== Obg-like ATPase 1 (YchF1), Arabidopsis thaliana ==

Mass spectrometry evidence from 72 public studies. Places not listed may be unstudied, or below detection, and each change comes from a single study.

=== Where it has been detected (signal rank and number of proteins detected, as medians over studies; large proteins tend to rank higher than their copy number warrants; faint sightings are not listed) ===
- mature pollen | no. 210 of 3700 (1 study)
- cultured cells | no. 210 of 3500 (3 studies, 210 to 430)
- cell suspension culture | no. 260 of 4800 (1 study)
- root | no. 330 of 5700 (6 studies, 210 to 740)
- leaf epidermis | no. 300 of 3700 (1 study)
- whole plant | no. 400 of 4600 (5 studies, 210 to 720)
- leaf epidermis (Arabidopsis thaliana with Fusarium graminearum) | no. 380 of 3600 (1 study)
- seedling | no. 420 of 3800 (21 studies, middle half 270 to 510)
- seed | no. 350 of 1400 (3 studies, 200 to 560)
- leaf | no. 490 of 2500 (15 studies, middle half 360 to 680)
- rosette | no. 570 of 3100 (4 studies, 250 to 920)
- seedling (Arabidopsis thaliana with Actinacidiphila bryophytorum) | no. 510 of 2400 (1 study)
- shoot | no. 710 of 4400 (5 studies, 350 to 1500)
- seedling (Arabidopsis thaliana with Actinacidiphila cocklensis) | no. 530 of 2400 (1 study)
- dry seed | no. 700 of 2800 (1 study)
- leaf trichomes | no. 490 of 940 (1 study)
- phyllosphere (Methylobacterium extorquens with Arabidopsis thaliana) | no. 1100 of 2200 (1 study)
- embryo | no. 1200 of 1900 (1 study)

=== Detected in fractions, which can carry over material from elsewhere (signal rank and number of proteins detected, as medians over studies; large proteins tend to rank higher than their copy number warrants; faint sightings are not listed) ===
- cell suspension culture, soluble fraction | no. 220 of 6000 (1 study)
- cotyledon, soluble fraction | no. 150 of 1800 (1 study)
- seed, polysomes | no. 610 of 5300 (1 study)
- seed, monosomes | no. 700 of 6300 (1 study)
- leaf, membranes | no. 360 of 1500 (1 study)
- cultured cells, clathrin-coated vesicles | no. 580 of 3400 (1 study)
- inflorescence, nuclei-enriched extract | no. 570 of 3200 (1 study)
- leaf, ammonium sulfate fraction | no. 380 of 1300 (1 study)
- hypocotyl, cytosol | no. 590 of 2900 (1 study)
- root, plasma membrane | no. 1100 of 4800 (1 study)

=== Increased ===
- pNHP1 line vs wild type, in leaves of 28-day-old Arabidopsis thaliana plants: 1.6× (n=3)
- pNHP2 line vs wild type, in leaves of 28-day-old Arabidopsis thaliana plants: 1.5× (n=3)
- cold acclimation vs non-acclimated, in apoplastic cell wall-associated proteins extracted with CaCl2 from rosettes of Arabidopsis thaliana accession Col-0: 2.5× (n=4)